**Dihydropyrimidinase-related protein 2 (DPYSL2) in Gallus gallus**

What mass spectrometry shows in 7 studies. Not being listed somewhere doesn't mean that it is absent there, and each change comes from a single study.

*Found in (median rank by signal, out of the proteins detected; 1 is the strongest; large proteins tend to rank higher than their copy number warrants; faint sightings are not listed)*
• bursa of Fabricius (Gallus gallus with Reticuloendotheliosis virus) — no. 120 of 5600 (1 study)
• DF-1 cells — no. 120 of 2800 (1 study)
• DF-1 cells (Gallus gallus with Infectious bursal disease virus) — no. 120 of 2900 (1 study)
• skeletal muscle — no. 75 of 1000 (1 study)
• liver — no. 350 of 3300 (2 studies, 270 to 430)
• DT40 cells — no. 720 of 5100 (2 studies, 700 to 740)

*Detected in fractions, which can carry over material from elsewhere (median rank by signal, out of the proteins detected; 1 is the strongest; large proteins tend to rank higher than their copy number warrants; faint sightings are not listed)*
• pectoralis major muscle, sarcoplasmic reticulum — no. 220 of 1700 (1 study)